## Citrobacter rodentium ROD_15771 – Possible exported protein

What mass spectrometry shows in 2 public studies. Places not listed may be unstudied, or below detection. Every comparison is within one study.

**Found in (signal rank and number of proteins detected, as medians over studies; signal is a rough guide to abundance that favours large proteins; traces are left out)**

• colon epithelium (Mus musculus with Citrobacter rodentium) | no. 3800 of 6300 (1 study)

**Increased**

• EpCAM+ colonic epithelial cells sorted from distal colon of C57BL/6 mice; wild-type C. rodentium-attached cells (6 dpi) vs uninfected: 23× (n=3)
• EpCAM+ colonic epithelial cells sorted from distal colon of C57BL/6 mice; CRM12 C. rodentium-attached cells (6 dpi) vs uninfected: 5× (n=3)
• EpCAM+ colonic epithelial cells sorted from distal colon of C57BL/6 mice; C. rodentium-attached vs non-attached cells, wild-type infection at 6 dpi: 12× (n=3)
• EpCAM+ colonic epithelial cells sorted from distal colon of C57BL/6 mice; C. rodentium-attached vs non-attached cells, CRM12 infection at 6 dpi: 3.5× (n=3)